PI 20:3_16:0

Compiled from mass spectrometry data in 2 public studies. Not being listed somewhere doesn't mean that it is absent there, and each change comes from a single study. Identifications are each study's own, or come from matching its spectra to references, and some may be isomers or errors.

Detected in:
U2OS cells (Homo sapiens): 1 study
liver (Mus musculus): 1 study
brain (Mus musculus): 1 study

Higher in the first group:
liver of female fat-1 transgenic mice fed a high-fat diet; ethanol binge (5 g/kg, 9 h) vs saline, fat-1 mice on a high-fat diet: 2.2× (n=7)